Title: LOC100814417 (Coatomer subunit beta) in Glycine max [I1KVR6]

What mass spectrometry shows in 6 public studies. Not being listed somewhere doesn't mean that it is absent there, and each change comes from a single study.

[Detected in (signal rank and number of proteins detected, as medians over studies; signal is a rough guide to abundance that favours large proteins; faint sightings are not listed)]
radicle — no. 300 of 3100 (1 study)
leaf — no. 990 of 7200 (1 study)
root — no. 1200 of 5500 (1 study)
seed — no. 1000 of 3500 (1 study)
alternative protein food — no. 1400 of 4300 (1 study)
tofu — no. 890 of 1300 (1 study)